**Alat (alanine transaminase) in Drosophila melanogaster [Q9VYD9]**

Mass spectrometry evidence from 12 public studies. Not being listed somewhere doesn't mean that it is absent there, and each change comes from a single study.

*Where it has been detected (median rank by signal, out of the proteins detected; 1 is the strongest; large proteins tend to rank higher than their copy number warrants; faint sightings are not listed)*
- midgut — rank 64 of 1900 (2 studies, 63 to 65)
- head — rank 130 of 5800 (2 studies)
- prepupa — rank 470 of 6900 (1 study)
- larva — rank 440 of 5100 (2 studies, 340 to 540)
- testis — rank 510 of 5700 (1 study)
- S2 cells (Drosophila melanogaster with Cricket paralysis virus) — rank 340 of 1400 (1 study)
- S2 cells — rank 340 of 1400 (1 study)
- female reproductive tract — rank 430 of 1700 (1 study)
- embryo — rank 530 of 1600 (1 study)
- male accessory gland — rank 580 of 1500 (1 study)

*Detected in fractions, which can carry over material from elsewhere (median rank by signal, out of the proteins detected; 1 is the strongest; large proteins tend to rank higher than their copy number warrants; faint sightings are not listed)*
- brain, mitochondria — rank 57 of 2000 (1 study)

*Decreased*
- indirect flight muscles of adult Drosophila melanogaster | salm knockdown vs wild type | 1.6x (n=2)

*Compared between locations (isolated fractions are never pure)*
- Drosophila melanogaster | jump muscle vs flight muscle | 2.3x lower (n=2)